# PBANKA_1305100, 60S ribosomal protein L1, putative, Plasmodium berghei

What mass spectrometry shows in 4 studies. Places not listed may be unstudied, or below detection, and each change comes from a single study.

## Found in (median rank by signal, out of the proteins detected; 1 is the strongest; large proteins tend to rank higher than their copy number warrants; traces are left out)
• zygotes [#130 of 1200 (1 study)]
• schizonts [#190 of 1800 (1 study)]
• salivary gland (Anopheles gambiae with Plasmodium berghei) [#1500 of 3000 (1 study)]

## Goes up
• salivary glands of adult female Anopheles gambiae mosquitoes | Plasmodium berghei infection vs uninfected | quantified only in P. berghei infected (n=3)

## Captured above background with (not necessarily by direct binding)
• anti-RFP pull-downs from Plasmodium berghei ANKA schizonts | mCherry-PP1c pull-down vs wild-type control pull-down | 2.6-fold (n=5)